== Ixodes ricinus A0A0K8R7T4, putative rna recognition motif 2 in serine/arginine-rich splicing factor 4 - 26 OH-glycosylation sites - 26 NetOglyc sites ==

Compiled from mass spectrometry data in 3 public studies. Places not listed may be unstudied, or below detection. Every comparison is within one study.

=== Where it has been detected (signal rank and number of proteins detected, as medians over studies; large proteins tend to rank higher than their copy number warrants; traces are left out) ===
midgut [rank 300 of 800 (3 studies, 240 to 490)]

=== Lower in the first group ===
5 days of feeding vs unfed, in midgut of adult female Ixodes ricinus ticks: quantified only in Unfed (n=3)
11 days after detachment vs unfed, in midgut of adult female Ixodes ricinus ticks: 2.6-fold (n=3)